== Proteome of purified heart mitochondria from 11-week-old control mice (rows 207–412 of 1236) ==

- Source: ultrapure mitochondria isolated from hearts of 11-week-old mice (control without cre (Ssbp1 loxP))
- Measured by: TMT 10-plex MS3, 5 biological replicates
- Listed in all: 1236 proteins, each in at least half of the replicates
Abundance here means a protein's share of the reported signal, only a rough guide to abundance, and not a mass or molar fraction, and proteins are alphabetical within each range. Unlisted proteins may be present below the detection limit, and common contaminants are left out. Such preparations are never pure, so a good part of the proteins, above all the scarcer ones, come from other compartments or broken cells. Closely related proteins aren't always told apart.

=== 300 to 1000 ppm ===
gene	protein_name	annotated_in
Abhd11	sn-1-specific diacylglycerol lipase ABHD11	mitochondrion
Acadsb	Short/branched chain specific acyl-CoA dehydrogenase, mitochondrial	mitochondrion
Ak4	Adenylate kinase 4, mitochondrial	mitochondrion
Aldh2	Aldehyde dehydrogenase, mitochondrial	mitochondrion
Aldoa	Fructose-bisphosphate aldolase A	cytoplasm and myofibril
Atad1	Outer mitochondrial transmembrane helix translocase	mitochondrion and peroxisome
Atp2a2	Sarcoplasmic/endoplasmic reticulum calcium ATPase 2	endoplasmic reticulum and sarcoplasmic reticulum membrane
Chchd2	Coiled-coil-helix-coiled-coil-helix domain-containing protein 2	nucleus and mitochondrion
Coq6	Ubiquinone biosynthesis monooxygenase COQ6, mitochondrial	mitochondrion and Golgi
Cpt1b	Carnitine O-palmitoyltransferase 1, muscle isoform	mitochondrion
Dglucy	D-glutamate cyclase, mitochondrial	mitochondrion
Dhodh	Dihydroorotate dehydrogenase (quinone), mitochondrial	mitochondrion
Endog	Endonuclease G, mitochondrial	mitochondrion
Fabp3	Fatty acid-binding protein, heart	cytoplasm
Fahd1	Oxaloacetate tautomerase FAHD1, mitochondrial	mitochondrion and cytoplasm
Fam136a	Protein FAM136A	
Fech	Ferrochelatase, mitochondrial	mitochondrion
Grpel1	GrpE protein homolog 1, mitochondrial	mitochondrion
Gstk1	Glutathione S-transferase kappa 1	mitochondrion
Hbb-bs	Beta-globin	
Hk2	Hexokinase-2	mitochondrion and cytoplasm
Hmgcl	Hydroxymethylglutaryl-CoA lyase, mitochondrial	mitochondrion and peroxisome
Hsd17b10	3-hydroxyacyl-CoA dehydrogenase type-2	
Hsd17b8	(3R)-3-hydroxyacyl-CoA dehydrogenase	mitochondrion
Hspa5	Endoplasmic reticulum chaperone BiP	endoplasmic reticulum and melanosome
Iars2	Isoleucine--tRNA ligase, mitochondrial	mitochondrion
Iba57	Iron-sulfur cluster assembly factor IBA57, mitochondrial	mitochondrion
Kif5b	Kinesin-1 heavy chain	cytoplasm and cytoskeleton
Mrpl11	Large ribosomal subunit protein uL11m	mitochondrion
Mrpl28	Large ribosomal subunit protein bL28m	mitochondrion
Mrpl3	Large ribosomal subunit protein uL3m	mitochondrion
Mrpl58	Large ribosomal subunit protein mL62	mitochondrion
Mrps23	Small ribosomal subunit protein mS23	mitochondrion
Mrps7	Small ribosomal subunit protein uS7m	mitochondrion
Mrps9	Small ribosomal subunit protein uS9m	mitochondrion
Mrrf	Ribosome-recycling factor, mitochondrial	mitochondrion
Mtfr1l	Mitochondrial fission regulator 1-like	mitochondrion
Ndufaf2	NADH dehydrogenase [ubiquinone] 1 alpha subcomplex assembly factor 2	mitochondrion
Ndufc2	NADH dehydrogenase [ubiquinone] 1 subunit C2	mitochondrion
Nfs1	Cysteine desulfurase	mitochondrion
Nfu1	NFU1 iron-sulfur cluster scaffold homolog, mitochondrial	mitochondrion and cytoplasm
Nme2	Nucleoside diphosphate kinase B	cytoplasm and cell projection
Nudt9	ADP-ribose pyrophosphatase, mitochondrial	mitochondrion
Ociad1	OCIA domain-containing protein 1	endosome
Ogdhl	2-oxoglutarate dehydrogenase-like, mitochondrial	
Plpbp	Pyridoxal phosphate homeostasis protein	
Pnpt1	Polyribonucleotide nucleotidyltransferase 1, mitochondrial	cytoplasm and mitochondrion
Slc25a11	Mitochondrial 2-oxoglutarate/malate carrier protein	mitochondrion
Slc25a13	Electrogenic aspartate/glutamate antiporter SLC25A13, mitochondrial	mitochondrion
Slc25a5	ADP/ATP translocase 2	mitochondrion and membrane
Timm10	Mitochondrial import inner membrane translocase subunit Tim10	mitochondrion
Trnt1	CCA tRNA nucleotidyltransferase 1, mitochondrial	mitochondrion and cytoplasm
Ttn	Titin	cytoplasm and nucleus
Yme1l1	ATP-dependent zinc metalloprotease YME1L1	mitochondrion

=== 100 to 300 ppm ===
gene_name	protein	annotated_in
Abcb8	Mitochondrial potassium channel ATP-binding subunit	mitochondrion
Acad12	Acyl-Coenzyme A dehydrogenase family, member 12	
Acad8	Isobutyryl-CoA dehydrogenase, mitochondrial	mitochondrion
Acad9	Complex I assembly factor ACAD9, mitochondrial	mitochondrion
Acot7	Cytosolic acyl coenzyme A thioester hydrolase	cytoplasm and cytosol
Acot9/Acot10	Acyl-coenzyme A thioesterase 9, mitochondrial	mitochondrion
Akr7a2	Aflatoxin B1 aldehyde reductase member 2	mitochondrion and Golgi
Alas1	5-aminolevulinate synthase, non-specific, mitochondrial	mitochondrion
Aldh1b1	Aldehyde dehydrogenase X, mitochondrial	mitochondrion
Aldh1l2	Mitochondrial 10-formyltetrahydrofolate dehydrogenase	mitochondrion
Apoh	Beta-2-glycoprotein 1	secreted
Apoo	MICOS complex subunit Mic26	mitochondrion and endoplasmic reticulum
Atp5mj	ATP synthase F(0) complex subunit j, mitochondrial	mitochondrion
Atp5mk	ATP synthase F(0) complex subunit k, mitochondrial	mitochondrion
Bcat2	Branched-chain-amino-acid aminotransferase, mitochondrial	mitochondrion
Bdh1	D-beta-hydroxybutyrate dehydrogenase, mitochondrial	mitochondrion
Bola1	BolA-like protein 1	mitochondrion
Bphl	Serine hydrolase BPHL	mitochondrion
C1qbp	Complement component 1 Q subcomponent-binding protein, mitochondrial	mitochondrion and nucleus
Cbr1	Carbonyl reductase [NADPH] 1	cytoplasm
Cbr4	3-oxoacyl-[acyl-carrier-protein] reductase	mitochondrion
Ccdc90b	Coiled-coil domain-containing protein 90B, mitochondrial	mitochondrion
Chchd1	Small ribosomal subunit protein mS37	mitochondrion and nucleus
Chchd6	MICOS complex subunit Mic25	mitochondrion
Cisd3	CDGSH iron-sulfur domain-containing protein 3, mitochondrial	mitochondrion
Ckap4	Cytoskeleton-associated protein 4	endoplasmic reticulum and cell membrane
Ckm	Creatine kinase M-type	cytoplasm
Clpb	Mitochondrial disaggregase	mitochondrion
Clpx	ATP-dependent clpX-like chaperone, mitochondrial	mitochondrion
Coq3	Ubiquinone biosynthesis O-methyltransferase, mitochondrial	mitochondrion
Coq5	2-methoxy-6-polyprenyl-1,4-benzoquinol methylase, mitochondrial	mitochondrion
Coq7	NADPH-dependent 3-demethoxyubiquinone 3-hydroxylase, mitochondrial	mitochondrion
Cox7a1	Cytochrome c oxidase subunit 7A1, mitochondrial	mitochondrion
Cox7a2	Cytochrome c oxidase subunit 7A2, mitochondrial	mitochondrion
Cyb5r3	NADH-cytochrome b5 reductase 3	endoplasmic reticulum and mitochondrion
Dap3	Small ribosomal subunit protein mS29	mitochondrion
Dnajc19	Mitochondrial import inner membrane translocase subunit TIM14	mitochondrion
Dnajc28	DnaJ homolog subfamily C member 28	
Echdc3	Enoyl-CoA hydratase domain-containing protein 3, mitochondrial	mitochondrion
Ecsit	Evolutionarily conserved signaling intermediate in Toll pathway, mitochondrial	cytoplasm and nucleus
Eef1a2	Elongation factor 1-alpha 2	endoplasmic reticulum
Etfrf1	Electron transfer flavoprotein regulatory factor 1	mitochondrion
Ethe1	Persulfide dioxygenase ETHE1, mitochondrial	cytoplasm and nucleus
Fabp4	Fatty acid-binding protein, adipocyte	cytoplasm and nucleus
Fam162a	Protein FAM162A	mitochondrion
Fdxr	NADPH:adrenodoxin oxidoreductase, mitochondrial	mitochondrion
Fga	Fibrinogen alpha chain	secreted
Fundc2	FUN14 domain-containing protein 2	mitochondrion and nucleus
Gadd45gip1	Large ribosomal subunit protein mL64	mitochondrion and nucleus
Gatb	Glutamyl-tRNA(Gln) amidotransferase subunit B, mitochondrial	mitochondrion
Gcdh	Glutaryl-CoA dehydrogenase, mitochondrial	mitochondrion
Gcsh	Glycine cleavage system H protein, mitochondrial	mitochondrion
Gfm2	Ribosome-releasing factor 2, mitochondrial	mitochondrion
Glrx2	Glutaredoxin-2, mitochondrial	mitochondrion and nucleus
Gpd2	Glycerol-3-phosphate dehydrogenase, mitochondrial	mitochondrion
Grhpr	Glyoxylate reductase/hydroxypyruvate reductase	
Grsf1	G-rich sequence factor 1	mitochondrion
H2bc12/H2bc4/H2bc9/…	Histone H2B type 1-K	nucleus and chromosome
Hba	Hemoglobin subunit alpha	
Hint2	Adenosine 5'-monophosphoramidase HINT2	mitochondrion
Hk1	Hexokinase-1	mitochondrion and cytoplasm
Iscu	Iron-sulfur cluster assembly enzyme ISCU	mitochondrion
Kyat3	Kynurenine--oxoglutarate transaminase 3	
Ldb3	LIM domain-binding protein 3	cytoplasm and perinuclear region
Lias	Lipoyl synthase, mitochondrial	mitochondrion
Lyrm4	LYR motif-containing protein 4	mitochondrion and nucleus
Lyrm7	Complex III assembly factor LYRM7	mitochondrion
Lyrm9	LYR motif-containing protein 9	
Maob	Amine oxidase [flavin-containing] B	mitochondrion
Mcee	Methylmalonyl-CoA epimerase, mitochondrial	mitochondrion
Mcur1	Mitochondrial calcium uniporter regulator 1	mitochondrion
Mmaa	Methylmalonic aciduria type A homolog, mitochondrial	mitochondrion and cytoplasm
Mrpl13	Large ribosomal subunit protein uL13m	mitochondrion
Mrpl15	Large ribosomal subunit protein uL15m	mitochondrion
Mrpl16	Large ribosomal subunit protein uL16m	mitochondrion
Mrpl19	Large ribosomal subunit protein bL19m	mitochondrion
Mrpl2	Large ribosomal subunit protein uL2m	mitochondrion
Mrpl24	Large ribosomal subunit protein uL24m	mitochondrion
Mrpl27	Large ribosomal subunit protein bL27m	mitochondrion
Mrpl33	Large ribosomal subunit protein bL33m	mitochondrion
Mrpl39	Large ribosomal subunit protein mL39	mitochondrion
Mrpl40	Large ribosomal subunit protein mL40	mitochondrion
Mrpl41	Large ribosomal subunit protein mL41	mitochondrion
Mrpl43	Large ribosomal subunit protein mL43	mitochondrion
Mrpl46	Large ribosomal subunit protein mL46	mitochondrion
Mrpl47	Large ribosomal subunit protein uL29m	mitochondrion
Mrpl48	Large ribosomal subunit protein mL48	mitochondrion
Mrpl49	Large ribosomal subunit protein mL49	mitochondrion
Mrpl50	Large ribosomal subunit protein mL50	mitochondrion
Mrpl51	Large ribosomal subunit protein mL51	mitochondrion
Mrpl53	Large ribosomal subunit protein mL53	mitochondrion
Mrpl57	Large ribosomal subunit protein mL63	mitochondrion
Mrps11	Small ribosomal subunit protein uS11m	mitochondrion
Mrps15	Small ribosomal subunit protein uS15m	mitochondrion
Mrps26	Small ribosomal subunit protein mS26	mitochondrion
Mrps31	Small ribosomal subunit protein mS31	mitochondrion
Mrps35	Small ribosomal subunit protein mS35	mitochondrion
Mrps5	Small ribosomal subunit protein uS5m	mitochondrion
Mtch2	Mitochondrial carrier homolog 2	mitochondrion
Mterf2	Transcription termination factor 2, mitochondrial	mitochondrion
Mtfp1	Mitochondrial fission process protein 1	mitochondrion
Mtif3	Translation initiation factor IF-3, mitochondrial	mitochondrion
Myh9	Myosin-9	cytoplasm and cytoskeleton
Naca	Nascent polypeptide-associated complex subunit alpha, muscle-specific form	cytoplasm and nucleus
Naxe	NAD(P)H-hydrate epimerase	mitochondrion and secreted
Ndufb6	NADH dehydrogenase [ubiquinone] 1 beta subcomplex subunit 6	mitochondrion
Nit2	Omega-amidase NIT2	cytoplasm
Nppa	Natriuretic peptides A	secreted and perikaryon
Nubpl	Iron-sulfur cluster transfer protein NUBPL	mitochondrion
Pcbd2	Pterin-4-alpha-carbinolamine dehydratase 2	
Pdia3	Protein disulfide-isomerase A3	endoplasmic reticulum and melanosome
Pdp1	[Pyruvate dehydrogenase [acetyl-transferring]]-phosphatase 1, mitochondrial	mitochondrion
Pdpr	Pyruvate dehydrogenase phosphatase regulatory subunit, mitochondrial	mitochondrion
Pmpca	Mitochondrial-processing peptidase subunit alpha	mitochondrion
Pmpcb	Mitochondrial-processing peptidase subunit beta	mitochondrion
Pnpla8	Calcium-independent phospholipase A2-gamma	endoplasmic reticulum and mitochondrion
Ppa2	Inorganic pyrophosphatase 2, mitochondrial	mitochondrion
Ppia	Peptidyl-prolyl cis-trans isomerase A	cytoplasm and secreted
Prdx1	Peroxiredoxin-1	cytoplasm
Ptges2	Prostaglandin E synthase 2	Golgi and nucleus
Pyurf	Protein preY, mitochondrial	mitochondrion
Rdh13	Retinol dehydrogenase 13	mitochondrion
Rexo2	Oligoribonuclease, mitochondrial	mitochondrion and cytoplasm
Rmdn1	Regulator of microtubule dynamics protein 1	cytoplasm and cytoskeleton
Rpl13	Large ribosomal subunit protein eL13	cytoplasm
Rpl7a	Large ribosomal subunit protein eL8	cytoplasm
Rrbp1	Ribosome-binding protein 1	endoplasmic reticulum
Samm50	Sorting and assembly machinery component 50 homolog	mitochondrion and cytoplasm
Sccpdh	Saccharopine dehydrogenase-like oxidoreductase	
Sdhaf2	Succinate dehydrogenase assembly factor 2, mitochondrial	mitochondrion
Sdr39u1	Epimerase family protein SDR39U1	
Serhl	Serine hydrolase-like protein	cytoplasm and perinuclear region
Shmt2	Serine hydroxymethyltransferase, mitochondrial	mitochondrion and cytoplasm
Slirp	SRA stem-loop-interacting RNA-binding protein, mitochondrial	mitochondrion and nucleus
Slmap	Sarcolemmal membrane-associated protein	cell membrane and sarcolemma
Sod2	Superoxide dismutase [Mn], mitochondrial	mitochondrion
Spg7	Mitochondrial inner membrane m-AAA protease component paraplegin	mitochondrion
Spryd4	SPRY domain-containing protein 4	
Sqor	Sulfide:quinone oxidoreductase, mitochondrial	mitochondrion
Stoml2	Stomatin-like protein 2, mitochondrial	cell membrane and mitochondrion
Tars2	Threonine--tRNA ligase, mitochondrial	mitochondrion
Timm8a1	Mitochondrial import inner membrane translocase subunit Tim8 A	mitochondrion
Timm8b	Mitochondrial import inner membrane translocase subunit Tim8 B	mitochondrion
Tmem160	Transmembrane protein 160	mitochondrion
Trak1	Trafficking kinesin-binding protein 1	cytoplasm and nucleus
Tsfm	Elongation factor Ts, mitochondrial	mitochondrion
Txnrd2	Thioredoxin reductase 2, mitochondrial	mitochondrion
Uqcr10	Cytochrome b-c1 complex subunit 9	mitochondrion
Vcl	Vinculin	cell membrane and cell junction
Vdac3	Non-selective voltage-gated ion channel VDAC3	mitochondrion and membrane
Vim	Vimentin	cytoplasm and cytoskeleton
Wars2	Tryptophan--tRNA ligase, mitochondrial	mitochondrion